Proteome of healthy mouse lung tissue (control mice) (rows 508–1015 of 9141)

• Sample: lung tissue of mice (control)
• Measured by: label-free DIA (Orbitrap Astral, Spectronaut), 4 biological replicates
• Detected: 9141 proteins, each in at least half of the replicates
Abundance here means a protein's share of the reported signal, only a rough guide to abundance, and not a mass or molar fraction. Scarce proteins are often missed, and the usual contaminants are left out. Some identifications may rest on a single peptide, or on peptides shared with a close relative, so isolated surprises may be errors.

gene,amount (ppm)
Anxa11,380
Ap2m1,380
Rps21,380
Fabp5,370
Eef1g,370
Atp5f1c,370
Cap1,370
Esam,370
Serpina1e,370
Capza1,370
Dlst,370
Uqcr10,370
Dcn,370
Rps20,370
Tpp1,370
Eng,360
H2-D1,360
Ptgis,360
Erp29,360
Sod3,360
Tpd52l2,360
Mtatp8,360
Lxn,360
Hp1bp3,360
Anp32b,360
Mvp,360
Sri,360
Hk1,360
Ptpa,360
Adh5,360
Atp1b1,360
Pcca,360
Rpl17,360
Srsf3,360
Impa1,360
Ube2l3,360
Gsta4,360
Rpl7,360
Ppp1cc,360
F2,360
Srsf1,350
Pgrmc2,350
H1-1,350
Ap1b1,350
Zyx,350
Septin7,350
Gstk1,350
Rpl18,350
Suclg1,350
G6pdx,350
Rpl31,350
Dbn1,350
Rpn1,350
Aldh3a2,350
Pdcd6ip,350
Hbb-b2,350
Ywhah,350
Rps8,350
Dhx9,350
Ndufs3,350
Pgd,350
Ide,350
Rps9,340
Gda,340
Gstt1,340
Fabp3,340
Tuba4a,340
Pgam2,340
Psmc2,340
Vps35,340
Gatd3,340
Cox7a2,340
Pura,340
Hdgf,340
Lpcat1,340
H6pd,340
Ostf1,340
Echs1,330
Cd34,330
Prkar2a,330
U2af2,330
Rpl13a,330
Rpl22,330
Dnpep,330
Cd47,330
Kpnb1,330
Spr,330
Prkar1a,330
Gimap4,330
Sfpq,330
Cp,330
Dnm2,330
Ap2b1,330
Snrpd3,330
Uqcrfs1,330
Atp6v1a,330
Sdhb,330
Snrpb,330
Copa,330
Sars1,320
Picalm,320
Hpcal1,320
Gmfb,320
Rbmxl1,320
Actr2,320
Prpf8,320
Hnrnpl,320
Tns2,320
Rack1,320
Dpp3,320
Gng12,320
Rps14,320
Eea1,320
Tmod1,320
Acat1,320
Gdi1,320
Rps5,320
Apoa2,320
Atp2a1,320
Rpl23a,320
Cltb,320
Vwa5a,320
Cyc1,320
Pcdhb14,320
Acsf2,320
Hsd17b11,320
Rasip1,310
Esd,310
Psma5,310
Cdh5,310
Psmc3,310
Txndc17,310
Cyfip1,310
Rnh1,310
Marcks,310
Aldh7a1,310
Dld,310
Hdlbp,310
Asah1,310
Krt18,310
Rpl18a,310
Mfap4,310
Apoe,300
Fga,300
Arhgap1,300
Mthfd1,300
Atp1a2,300
Tmx3,300
Hnrnpf,300
Rab1b,300
Arpc3,300
Cbr3,300
Actr1a,300
Mgst1,300
Glod4,300
Sftpa1,300
Ganab,300
Sucla2,300
Ces1c,300
Ddx3x,300
Psmb3,300
Skp1,300
Trim28,300
Uqcrc2,300
Tmsb10,290
Rps19,290
Rbbp4,290
Nt5e,290
Gucy1a1,290
Acaa1a,290
Capzb,290
Gpx4,290
Mvk,290
Akap5,290
Oxsr1,290
Etfdh,290
Lama4,290
Apoc1,290
Rab2a,290
Arpc1b,290
Ptgfrn,290
Ywhag,290
Capns1,290
Rpl10a,290
Hibadh,290
Khsrp,290
Dync1li1,290
Ckmt2,290
Rpl7a,290
Septin4,290
Bpgm,290
Tmod3,290
Rala,290
Snx2,290
Cct4,290
Septin2,280
Pgm1,280
Khdrbs1,280
Myof,280
Fkbp1a,280
Ahsa1,280
Ak1,280
Yes1,280
Aldh1b1,280
Ndufa13,280
Esyt2,280
Adipoq,280
Rpl24,280
Pon1,280
Sqor,280
Arf2,280
Cotl1,280
P03987,280
Eif3c,280
Ahsg,280
Dynlrb1,280
Nme1,280
Ddah1,280
Col1a2,280
Ppp1ca,280
Cxadr,280
Appl2,280
Hnrnpa0,280
Tardbp,270
Sec11a,270
Ndufv2,270
Ndufs1,270
Calu,270
Septin9,270
Snx3,270
Pdcd10,270
Gnaq,270
Psme2,270
Psmb1,270
Crk,270
Hsd17b12,270
Eif4g1,270
Mpp1,270
Atp5pf,270
Cgn,270
Cyp2b19,270
Sdha,270
Rpl38,270
Qdpr,270
Ckm,270
Cnn2,270
S100g,270
Stt3b,260
Ipo5,260
Cystm1,260
Plpp3,260
Coro1b,260
Uqcrh,260
Lbr,260
Akap12,260
Mtch2,260
Ank1,260
Rab10,260
Acads,260
Rps24,260
Cct5,260
Dctn2,260
Add1,260
Kars1,260
Epb41,260
Lrrc57,260
Cbr1,260
Suclg2,260
Dpp4,260
Srsf7,260
Maob,260
Rpn2,260
Rhog,260
Ckap4,260
Copz1,260
Dars1,260
Q91V76,250
Arpc2,250
Pdlim2,250
Entpd1,250
Hnrnpul2,250
Dusp3,250
Tpt1,250
Ctsd,250
Dcxr,250
Aifm1,250
Rbp1,250
Podxl,250
Serpinc1,250
Dnm3,250
Tinagl1,250
Gltp,250
Fars2,250
Eftud2,250
Hsd17b10,250
Tmed9,250
Npepps,250
Pccb,250
Sorbs3,250
Lpp,250
Pon3,250
Cryab,250
Arrb1,250
Ugp2,250
Rps11,250
Pde5a,250
Nucb1,250
Lgals3,250
Cd200,250
Pdlim5,250
Sh3bgrl3,250
Hk2,250
Ftl1,250
Galk1,250
Anp32e,250
Acsl5,250
Fus,250
Pdlim1,250
Cadm1,250
Mtarc2,240
Pkn1,240
Cldn5,240
Nap1l4,240
Psmd2,240
Ppl,240
Dcps,240
Banf1,240
Carhsp1,240
Pf4,240
Cdipt,240
Rars1,240
Ppp1cb,240
Cstb,240
Epb41l5,240
Myzap,240
Psmc6,240
Nipsnap2,240
Pygb,240
Atp6v0c,240
Prkcsh,240
Rplp1,240
Psma2,240
Psma6,240
Ppid,240
Rap1b,240
Ivd,240
Pgls,240
Cdh1,240
Cacybp,230
Mapk1,230
Atic,230
Hrg,230
Hsd17b4,230
Ndufa10,230
Vtn,230
Prkacb,230
Samm50,230
Rpl23,230
Afdn,230
Acss1,230
Naxd,230
Ly6c1,230
Rab18,230
Rab14,230
C7,230
Lrrc59,230
Snd1,230
Mme,230
Vars1,230
Ola1,230
Hpgd,230
Eps15,230
Nherf1,230
Dbi,230
Icam2,230
Atox1,230
Rnpep,230
Ssb,230
Tmed10,230
Ctsc,230
Fmo5,230
Vps26a,230
Ngp,230
Abcd3,230
Vwf,230
Nfkb1,230
Adm,230
Psmc5,230
Cox5b,230
Acsl1,230
Snx6,230
Hbb-bh1,230
Set,230
Flnb,220
Nars1,220
Rap1gap,220
Snx5,220
F11r,220
Thbd,220
Farp1,220
Ruvbl1,220
Nampt,220
Npc2,220
Cyrib,220
Hspg2,220
Aldh5a1,220
Rpl5,220
Pcyox1,220
Mtdh,220
Ppp3cb,220
Pa2g4,220
Atp6v1g1,220
Ap1g1,220
Psma3,220
Ttc38,220
Cpne8,220
Txnl1,220
Blmh,220
Api5,220
Cc2d1b,220
Csad,220
Lap3,220
Ighg1,220
C5,220
Isyna1,220
Cox6c,210
Mogs,210
Ptgs1,210
Ssr1,210
Aldh3a1,210
Ddx21,210
Fis1,210
Adgre5,210
Psmb10,210
Rps15a,210
Get3,210
Fhod1,210
Kank2,210
Psmc4,210
Dctn1,210
Cfh,210
Fam177a1,210
Tra2b,210
Mob1b,210
Ndufb1,210
Pdcd6,210
Gng2,210
Rrbp1,210
Lyn,210
Slc25a10,210
Top2b,210
Arhgef1,210
Ddx1,210
Uggt1,210
Slc43a3,210
Top1,210
Pacsin2,210
Tor1aip1,210
Pafah1b1,210
Tgfb1i1,210
Rab5c,210
Twf1,200
Clta,200
Cops3,200
Napa,200
Vps45,200
Sorbs1,200
Serpinb1a,200
Rbbp9,200
Lyve1,200
Rpl30,200
Iqgap2,200
Eif5,200
Sec22b,200
Sec31a,200
Cab39l,200
Cyp2a5,200
Arcn1,200
Prps1,200
Arid3b,200
Gsr,200
Scn7a,200
Fau,200
Kctd12,200
Wasf2,200
Gnas,200
Syncrip,200
Paics,200
Endod1,200
Ube2d3,200
Stk24,200
Tmem109,200
Cd2ap,200
Kif5b,200
Col18a1,200
Tspan9,200
Hyou1,200
Copb2,200
Ppp2ca,200
Pdia4,200
Hint2,200
Capg,200
Ctbp2,200
Grk3,200
Dnm1l,200
Lamb2,200
Camk2d,200
Blvra,200